Prr14l, Proline rich 14-like in Mus musculus [E9Q7C4]

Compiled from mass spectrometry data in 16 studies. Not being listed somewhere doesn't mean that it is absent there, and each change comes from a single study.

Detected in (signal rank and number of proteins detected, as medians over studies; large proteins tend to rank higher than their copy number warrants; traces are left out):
• anterior presomitic mesoderm | #1400 of 7800 (1 study)
• posterior presomitic mesoderm | #1500 of 7800 (1 study)
• somites | #1700 of 7800 (1 study)
• CD8+ T cells | #3600 of 6800 (1 study)
• blood progenitor cells | #4500 of 8300 (1 study)
• embryonic stem cells | #4300 of 7200 (2 studies, 3800 to 4900)
• IMG microglial cells | #4700 of 8300 (1 study)
• B cells | #5000 of 7500 (1 study)

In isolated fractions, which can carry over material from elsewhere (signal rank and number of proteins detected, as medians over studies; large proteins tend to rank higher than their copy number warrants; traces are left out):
• embryonic stem cells, chromatin | #2300 of 7900 (1 study)

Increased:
• LPS and IL-4 (24 h) vs naive, in CD19+ B cells sorted from lymph nodes of adult C57BL/6 mice: 1.9× (n=3)
• anti-CD40 + IL-4 (40 h) vs naive, in B cells purified from lymph nodes of adult C57BL/6 mice: 2.6× (n=3)
• anti-IgM + IL-4 (40 h) vs naive, in B cells purified from lymph nodes of adult C57BL/6 mice: 3.4× (n=3)
• CD3/CD28 stimulation for 48 h vs not stimulated, Foxk1 knockout, in CD8+ T cells from wild-type mice: 1.6× (n=4)
• 4 weeks vs 1 week of age, in kidney of C57BL/6J mice: 3.2× (n=10)

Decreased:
• Myc knockout vs control, in splenic follicular B cells from mice, sorted and activated in culture with anti-IgM and IL-4 for 24 h: 2.2× (n=3)
• LPS plus dexamethasone vs LPS alone (24 h), in bone marrow-derived macrophages differentiated in vitro with M-CSF from C57BL/6J mice: 1.7× (n=4)
• 72 h of epiblast-like cell induction vs untreated, in mouse embryonic stem cells (E14TG2a) differentiated towards epiblast-like cells: 1.8× (n=4)

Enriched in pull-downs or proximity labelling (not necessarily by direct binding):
• microcystin-LR beads vs empty beads, double knockout cells, in microcystin-LR bead pull-downs from mouse embryonic fibroblasts: 2.5× (n=3)
• BirA*-LSD1 pull-down vs BirA*-NLS, retinoic acid for 66 h, in streptavidin pull-downs from mouse embryonic stem cells stably expressing BirA* fusion proteins: 2.7× (n=4)

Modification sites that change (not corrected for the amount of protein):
• S1053 phosphorylation (E9Q7C4): 4OHT induction of cRAF-ErT2 (2 h) vs non-induced, both with DMSO, in Erk1-knockout, Erk2-null mouse embryonic stem cells expressing analogue-sensitive Erk2 Q103A and inducible cRAF-ErT2: 2.5× higher (n=3)
• S1053 phosphorylation (E9Q7C4): 1-NM-PP1 vs DMSO pretreatment, both with 4OHT induction, in Erk1-knockout, Erk2-null mouse embryonic stem cells expressing analogue-sensitive Erk2 Q103A and inducible cRAF-ErT2: 2.5× lower (n=3)
• S578 phosphorylation (E9Q7C4): 1-NM-PP1 vs DMSO pretreatment, both with 4OHT induction, in Erk1-knockout, Erk2-null mouse embryonic stem cells expressing analogue-sensitive Erk2 Q103A and inducible cRAF-ErT2: 1.4× lower (n=3)
• S63 phosphorylation (E9Q7C4): JAK2 V617F vs wild-type JAK2, both untreated, in mouse Ba/F3 pro-B cells expressing JAK2: 1.6× lower (n=4)